## Canis lupus TMEM106B – Transmembrane protein 106B

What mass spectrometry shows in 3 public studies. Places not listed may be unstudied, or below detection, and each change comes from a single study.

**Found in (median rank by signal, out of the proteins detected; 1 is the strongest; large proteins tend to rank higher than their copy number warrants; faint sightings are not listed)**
• endothelial colony-forming cells; rank 4300 of 7200 (1 study)

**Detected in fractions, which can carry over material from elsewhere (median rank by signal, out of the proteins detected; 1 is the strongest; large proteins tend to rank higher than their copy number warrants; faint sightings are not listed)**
• dog uterine stromal cells, extracellular vesicles; rank 260 of 2200 (1 study)

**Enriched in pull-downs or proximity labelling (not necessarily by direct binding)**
• claudin 18.2 pull-down vs GFP alone [anti-GFP pull-downs from MDCK-C7 cells expressing tagged human claudins or GFP]: 2x (n=4)